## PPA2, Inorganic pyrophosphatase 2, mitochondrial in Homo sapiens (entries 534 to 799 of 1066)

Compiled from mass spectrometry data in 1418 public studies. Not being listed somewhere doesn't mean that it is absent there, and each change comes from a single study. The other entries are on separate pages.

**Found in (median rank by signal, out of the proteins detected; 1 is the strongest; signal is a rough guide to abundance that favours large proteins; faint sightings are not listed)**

seminal vesicle	no. 790 of 1800 (1 study)
mature monocyte-derived dendritic cells (Homo sapiens with human herpesvirus 1)	no. 1100 of 3800 (1 study)
brain microvascular endothelial cells	no. 1300 of 4900 (5 studies, 1200 to 2000)
thyroid	no. 820 of 1900 (3 studies, 290 to 850)
esophagus	no. 980 of 2800 (6 studies, 610 to 1600)
NCI-H1975 cells	no. 1400 of 5500 (2 studies, 980 to 1800)
appendix	no. 840 of 2000 (1 study)
lymph node	no. 840 of 2000 (1 study)
A549-ACE2 cells (Homo sapiens with Severe acute respiratory syndrome-related coronavirus)	no. 1400 of 5700 (1 study)
iPS cells	no. 1200 of 3800 (4 studies, 930 to 1900)
premotor cortex	no. 1100 of 3700 (1 study)
pancreatic ductal adenocarcinoma cells	no. 710 of 1400 (1 study)
MDA-MB-231-LM2 cells	no. 1400 of 5600 (1 study)
UMRC-2 cells	no. 930 of 2400 (1 study)
fibroblasts (Homo sapiens with Murine respirovirus)	no. 1600 of 7300 (1 study)
kidney organoids	no. 1200 of 3800 (2 studies, 1100 to 1300)
coronary artery smooth muscle cells	no. 1100 of 3600 (2 studies, 910 to 1400)
maternal-fetal contact region	no. 660 of 1200 (1 study)
BE(2)-C cells	no. 1400 of 5400 (2 studies, 1000 to 1800)
embryonic stem cells	no. 1600 of 7200 (5 studies, 580 to 2200)
A375R cells	no. 1400 of 5600 (1 study)
HFFF-TERT fibroblasts (Homo sapiens with human cytomegalovirus)	no. 1400 of 5800 (1 study)
SCC61 cells	no. 1100 of 3300 (1 study)
amnion	no. 880 of 2100 (1 study)
LX-2 cells	no. 1600 of 7300 (2 studies, 1100 to 2200)
OE33 cells	no. 1300 of 4600 (2 studies, 940 to 1600)
iPSC-derived neurons	no. 1600 of 6800 (6 studies, 620 to 2900)
NCI-H2030 cells	no. 1400 of 5600 (2 studies, 620 to 2300)
dermal lymphatic endothelial cells	no. 1300 of 4600 (1 study)
LOUCY cells	no. 1200 of 3600 (1 study)
lentoid bodies	no. 1800 of 8700 (1 study)
cortical plate	no. 990 of 2600 (1 study)
tumor	no. 1500 of 6200 (1 study)
WM239A cells	no. 1700 of 7200 (1 study)
HPDE cells	no. 990 of 2500 (1 study)
cytotrophoblast progenitor cells	no. 1100 of 2900 (1 study)
OMM2.5 cells	no. 1100 of 3400 (1 study)
SNU-423 cells	no. 1600 of 6600 (1 study)
breast tumor	no. 1300 of 4100 (7 studies, 670 to 2700)
occipital cortex	no. 1200 of 3800 (1 study)
IMR-32 cells	no. 1100 of 3200 (1 study)
UT-7 cells	no. 1500 of 5900 (1 study)
fibroblasts	no. 1500 of 5700 (6 studies, 710 to 2600)
tonsil	no. 1200 of 3600 (2 studies, 790 to 1600)
carotid atherosclerotic plaque	no. 1100 of 3000 (2 studies, 800 to 1400)
HFF-1 cells	no. 1400 of 4700 (4 studies, 1200 to 1500)
KYSE-270 cells	no. 1800 of 8300 (1 study)
synovial fibroblasts	no. 1300 of 4100 (2 studies, 1100 to 1400)
prefrontal cortex	no. 1400 of 5100 (2 studies, 780 to 2100)
frontal cortex	no. 1200 of 3700 (5 studies, 840 to 2700)
ileal surface epithelium	no. 650 of 1100 (1 study)
medulloblastoma	no. 1800 of 7700 (2 studies, 1200 to 2300)
SUP-T1 cells	no. 1000 of 2700 (2 studies, 800 to 1300)
cortical neurons	no. 930 of 2200 (1 study)
nasal secretions	no. 750 of 1400 (1 study)
HK-2 cells (Homo sapiens with Severe acute respiratory syndrome coronavirus 2)	no. 1300 of 4300 (1 study)
visceral adipose tissue	no. 960 of 2300 (3 studies, 890 to 1400)
RD cells	no. 1800 of 7700 (2 studies, 1400 to 2200)
myospheres	no. 1000 of 2500 (1 study)
PC-3 and PC-3M cells	no. 1000 of 2600 (1 study)
RPTEC/TERT1 cells	no. 1200 of 3300 (2 studies, 960 to 1400)
SK-N-BE(2) cells (Homo sapiens with Human alphaherpesvirus 3)	no. 1500 of 5600 (1 study)
AC16 cells (Homo sapiens with Severe acute respiratory syndrome coronavirus 2)	no. 1400 of 4400 (1 study)
dentate gyrus	no. 1400 of 4900 (1 study)
melanoma	no. 1800 of 7300 (3 studies, 1200 to 2200)
Hs 578T cells	no. 1500 of 5600 (2 studies, 990 to 2100)
P12-ICHIKAWA cells	no. 1200 of 3300 (1 study)
H4 neuroglioma cells	no. 1200 of 3500 (1 study)
esophageal epithelium	no. 1000 of 2500 (1 study)
bone marrow mesenchymal stem cells	no. 1500 of 5500 (2 studies, 1400 to 1700)
pancreatic stellate cells	no. 1100 of 2800 (2 studies, 750 to 1400)
substantia nigra	no. 1500 of 5000 (2 studies, 1100 to 1900)
HEL92.1.7 cells	no. 1600 of 5800 (1 study)
honeycomb cyst airway	no. 1200 of 3500 (1 study)
OVCAR-8 cells	no. 1700 of 6300 (2 studies, 1600 to 1700)
PL45 cells	no. 1000 of 2500 (1 study)
SUIT-2 cells	no. 1000 of 2300 (2 studies, 900 to 1100)
stratum corneum	no. 1200 of 3500 (1 study)
induced pluripotent stem cells	no. 1800 of 7300 (18 studies, middle half 1500 to 2200)
sonicate fluid	no. 1100 of 2700 (1 study)
SCC-25 cells	no. 1200 of 3300 (1 study)
SK-N-BE(2) cells	no. 1700 of 6600 (2 studies, 1300 to 2100)
glioblastoma tumor	no. 1200 of 3100 (1 study)
blood platelets	no. 1100 of 2600 (4 studies, 740 to 2200)
JSQ-3 cells	no. 1200 of 3300 (1 study)
macrophages	no. 1300 of 3600 (2 studies, 1000 to 1500)
gingival crevicular fluid (Homo sapiens with microbial community)	no. 1100 of 2500 (1 study)
circulating osteoprogenitor cells	no. 1100 of 2900 (1 study)
high-grade glioma	no. 1400 of 4600 (1 study)
AC16 cells	no. 1700 of 6500 (2 studies, 1500 to 2000)
A431/CCKBR cells	no. 1300 of 3500 (1 study)
SF188 cells	no. 1100 of 2800 (1 study)
LNCaP-abl cells	no. 940 of 1900 (1 study)
HUVEC-CS cells	no. 1700 of 5900 (1 study)
SGBS preadipocytes	no. 1100 of 2600 (1 study)
hCMEC/D3 cells	no. 1600 of 5500 (2 studies, 1500 to 1700)
Huh-7 Lunet cells	no. 1100 of 2700 (1 study)
MRC-5 cells (Homo sapiens with Simian adenovirus Y25 with Severe acute respiratory syndrome coronavirus 2)	no. 1700 of 5900 (1 study)
HD-MB03 cells	no. 1400 of 4300 (2 studies, 1000 to 1800)
exocrine pancreas parenchyma	no. 1100 of 2500 (1 study)
olfactory bulb	no. 1200 of 3000 (2 studies, 1100 to 1300)
COR-L24 cells	no. 2000 of 8500 (1 study)
heart	no. 1200 of 2800 (5 studies, 520 to 1900)
lung microvascular endothelial cells	no. 1500 of 4600 (1 study)
pancreatic cancer cells	no. 1800 of 6300 (3 studies, 470 to 2400)
HFF-1 cells (Homo sapiens with Monkeypox virus)	no. 1200 of 3000 (1 study)
gingival fibroblasts (Homo sapiens with Human alphaherpesvirus 1)	no. 1600 of 5200 (1 study)
skull	no. 1400 of 4200 (2 studies, 1400 to 1500)
PNT1A cells	no. 1600 of 5300 (1 study)
bile duct	no. 1500 of 4600 (1 study)
podocytes	no. 1200 of 2700 (2 studies, 1100 to 1200)
placenta	no. 890 of 1600 (3 studies, 790 to 1100)
C-28/I2 cells	no. 1400 of 3800 (1 study)
BPH1 cells	no. 890 of 1600 (1 study)
C3A cells	no. 1300 of 3400 (1 study)
SQ20B cells	no. 1300 of 3200 (1 study)
OCI-AML2 cells	no. 1600 of 5200 (2 studies, 710 to 2600)
D283 Med cells	no. 2200 of 9600 (1 study)
H226 cells	no. 1300 of 3100 (1 study)
iPSC-derived podocytes	no. 1300 of 3400 (1 study)
dermal fibroblasts	no. 1700 of 5300 (10 studies, middle half 970 to 1900)
skin fibroblasts	no. 1500 of 4300 (8 studies, middle half 1200 to 2000)
BeWo b30 cells	no. 1400 of 4000 (1 study)
skeletal muscle	no. 1100 of 2400 (13 studies, middle half 750 to 1300)
glomeruli	no. 1400 of 4000 (2 studies, 1300 to 1600)
epidermis of skin equivalent	no. 1400 of 3700 (1 study)
Hs 766T cells	no. 1100 of 2400 (2 studies, 890 to 1400)
subcutaneous adipose tissue	no. 1300 of 3100 (4 studies, 930 to 1500)
Ramos cells	no. 1500 of 4500 (5 studies, 1200 to 2800)
pleura	no. 1700 of 5500 (1 study)
pluripotent stem cell-derived neurons	no. 1500 of 4100 (1 study)
HMC3 cells	no. 2100 of 8100 (2 studies, 1100 to 3000)
SK-MEL-28 cells	no. 2400 of 11000 (1 study)
ovarian carcinoma	no. 1500 of 4400 (1 study)
1321N1 cells	no. 2400 of 11000 (1 study)
RT-112 cells	no. 1200 of 2600 (1 study)
hTERT-BJ-5ta fibroblasts	no. 1100 of 2300 (1 study)
skeletal muscle myotubes	no. 1400 of 3400 (2 studies, 1300 to 1500)
double-positive cells	no. 1800 of 5800 (1 study)
vertebra bone marrow	no. 1700 of 5400 (1 study)
liver microtissues	no. 860 of 1300 (1 study)
H1688 cells	no. 1100 of 2200 (1 study)
WM-266-4 cells	no. 1200 of 2500 (1 study)
HFFF-TERT fibroblasts	no. 2000 of 6900 (2 studies, 1700 to 2300)
induced neurons	no. 1800 of 5900 (5 studies, 950 to 3600)
prostate tumor xenograft	no. 920 of 1500 (1 study)
meibomian gland carcinoma cells	no. 1500 of 3800 (1 study)
HT-1080 cells	no. 1900 of 6600 (4 studies, 1500 to 2200)
PEO1 cells	no. 1900 of 6300 (1 study)
Flp-In T-REx 293 cells	no. 2200 of 8300 (1 study)
olfactory neuroepithelial cells	no. 1300 of 2900 (1 study)
mesenchymal stem cells	no. 1700 of 4800 (4 studies, 730 to 2600)
mitral valve	no. 1300 of 3000 (1 study)
terminal ileum	no. 940 of 1500 (1 study)
endothelial cells	no. 1200 of 2700 (2 studies, 630 to 1900)
intracellular in epithelial cells (Pseudomonas aeruginosa with Homo sapiens)	no. 1600 of 4200 (1 study)
brain	no. 1700 of 4900 (4 studies, 830 to 2500)
neurons	no. 1800 of 5800 (1 study)
cardiac microtissue	no. 1400 of 3300 (1 study)
HSMM-C3 cells	no. 1600 of 4100 (1 study)
type 1 skeletal muscle fibers	no. 1100 of 1900 (1 study)
blood	no. 1400 of 3400 (1 study)
SW1463 cells	no. 2300 of 8600 (1 study)
colon cancer cells	no. 1900 of 6100 (1 study)
KMS-34 cells	no. 1700 of 4700 (1 study)
H1975 cells	no. 1400 of 3000 (1 study)
hESC-derived organoids	no. 2100 of 7200 (1 study)
hippocampal graft (Homo sapiens with Mus musculus)	no. 2200 of 7600 (1 study)
SeAx cells	no. 1500 of 3500 (1 study)
metastatic tumor	no. 1100 of 2100 (1 study)
HFFF-TERT fibroblasts (Homo sapiens with Vaccinia virus)	no. 2100 of 6900 (2 studies, 1800 to 2400)
SCaBER cells	no. 1800 of 5400 (1 study)
QBI-293 cells	no. 2100 of 7000 (1 study)
parietal cortex	no. 1500 of 3700 (1 study)
meninges	no. 1300 of 2800 (2 studies, 1200 to 1400)
naive pluripotent stem cells	no. 1600 of 4300 (1 study)
HMEC-1 cells	no. 1500 of 3300 (1 study)
bronchoalveolar lavage fluid	no. 1400 of 3300 (2 studies, 1200 to 1700)
breast	no. 1300 of 2600 (3 studies, 690 to 2500)
GAMG cells	no. 2100 of 7000 (2 studies, 1900 to 2300)
skull bone marrow	no. 1700 of 4300 (1 study)
EA.hy926 cells	no. 2300 of 7900 (2 studies, 2200 to 2300)
gingiva	no. 970 of 1400 (1 study)
neural stem cell spheroids	no. 1300 of 2600 (1 study)
451Lu cells	no. 1600 of 4000 (1 study)
thrombus	no. 1100 of 1800 (2 studies, 680 to 1500)
frontal lobe	no. 1400 of 3000 (1 study)
BJ-5ta cells	no. 2100 of 6400 (1 study)
MRC-5 cells	no. 1800 of 4700 (2 studies, 1500 to 2000)
RC-K8 cells	no. 2300 of 7800 (1 study)
SK-MEL-239 cells	no. 1800 of 4700 (1 study)
fibroblastic foci	no. 1300 of 2700 (1 study)
WPMY-1 cells	no. 1400 of 3100 (1 study)
medulloblastoma tumor	no. 2400 of 8300 (1 study)
skeletal muscle fibers	no. 1300 of 2300 (4 studies, 890 to 1600)
stem cell-derived islets	no. 1800 of 4700 (1 study)
bone marrow mesenchymal progenitor cells	no. 1500 of 3500 (1 study)
mesangial cells	no. 2200 of 6800 (1 study)
embryoid bodies	no. 2200 of 7200 (1 study)
epidermis	no. 1300 of 2300 (3 studies, 760 to 1600)
Caki-1 cells	no. 1400 of 2800 (2 studies)
spleen	no. 1500 of 3200 (1 study)
HFFF2 cells (Homo sapiens with Human betaherpesvirus 5)	no. 2200 of 6800 (1 study)
dental pulp stem cells	no. 1700 of 4400 (1 study)
OV81.2 cells	no. 2300 of 7200 (1 study)
myotubes	no. 1300 of 2500 (3 studies, 1200 to 1400)
placental villi (Homo sapiens with Zika virus)	no. 1500 of 3200 (1 study)
metastatic pancreatic ductal adenocarcinoma tumor	no. 2200 of 7000 (1 study)
H1792 cells	no. 1400 of 2900 (1 study)
OCI cells	no. 1400 of 2900 (1 study)
RMG-1 cells	no. 1400 of 2500 (1 study)
placental villi	no. 1500 of 3200 (1 study)
type 2 skeletal muscle fibers	no. 1200 of 1900 (1 study)
pancreatic tumor stroma	no. 1200 of 1900 (1 study)
neuroblastoma cells	no. 1700 of 3800 (1 study)
U2OS cells	no. 2300 of 7000 (10 studies, middle half 1900 to 2600)
giant cell tumor of bone cells	no. 2300 of 7000 (1 study)
3D bone model	no. 1600 of 3300 (1 study)
ReN-derived astrocytes	no. 1300 of 2300 (1 study)
oocytes	no. 1200 of 1900 (1 study)
pelvis bone marrow	no. 2100 of 5500 (1 study)
foreskin fibroblasts	no. 1600 of 3000 (3 studies, 1100 to 1600)
uterine fluid	no. 1400 of 2400 (1 study)
epithelium overlying fibroblastic foci	no. 1500 of 2500 (1 study)
SK-HEP-1 cells	no. 1800 of 3600 (1 study)
Caki-2 cells	no. 1700 of 3300 (1 study)
hippocampus	no. 1900 of 4100 (2 studies, 1500 to 2200)
B-ALL cells	no. 1200 of 1800 (1 study)
carotid artery	no. 1400 of 2200 (1 study)
sputum	no. 1500 of 2600 (1 study)
SNU-387 cells	no. 2400 of 6300 (2 studies, 2300 to 2400)
MD55A3 cells	no. 2600 of 7700 (1 study)
UM-UC-3 cells	no. 1900 of 4100 (2 studies, 1800 to 2100)
NCH82 cells	no. 1500 of 2600 (1 study)
infrarenal aorta	no. 1500 of 2300 (1 study)
A1847 cells	no. 2000 of 4400 (1 study)
ERα-CALUX cells	no. 2100 of 4700 (1 study)
temporal lobe	no. 1900 of 3800 (1 study)
brainstem organoids	no. 1700 of 3000 (1 study)
small airway	no. 1600 of 2600 (1 study)
HFFF2 cells	no. 2500 of 6700 (1 study)
brain organoids (Homo sapiens with Oropouche virus)	no. 2200 of 5200 (1 study)
iPSC-derived cortical neurons	no. 2300 of 5500 (2 studies, 1800 to 2800)
RCC4 cells	no. 2500 of 6300 (1 study)
IMR-90 cells	no. 2700 of 7500 (1 study)
HSC-6 cells	no. 1800 of 3200 (1 study)
aortic smooth muscle cells	no. 2300 of 5300 (1 study)
kidney tubules	no. 2200 of 5000 (1 study)
RH36 cells	no. 2100 of 4300 (1 study)
internal thoracic artery endothelial cells	no. 1700 of 3000 (1 study)
2102Ep cells	no. 1800 of 3200 (1 study)
iPSC-derived cardioids	no. 2200 of 4600 (1 study)
786-O cells	no. 1500 of 2200 (1 study)
VL-17A cells	no. 2600 of 6100 (1 study)
sensorimotor cortex	no. 1900 of 3200 (1 study)
K029A cells	no. 2800 of 6600 (1 study)
intermediate monocytes	no. 2200 of 4100 (1 study)
myoblasts	no. 2000 of 3400 (1 study)
SEM cells	no. 3200 of 8100 (1 study)
NLF cells	no. 2100 of 3600 (1 study)
myoblasts (Homo sapiens with Zika virus)	no. 2100 of 3300 (1 study)
ECRF24 cells	no. 2100 of 3300 (1 study)
ChiPS4 cells	no. 2300 of 3900 (1 study)
adipose-derived stem cells	no. 2100 of 3100 (1 study)
SW480 and SW620 cells	no. 2300 of 3700 (1 study)
HFF cells infected with parasites (Toxoplasma gondii with Homo sapiens)	no. 2500 of 4000 (1 study)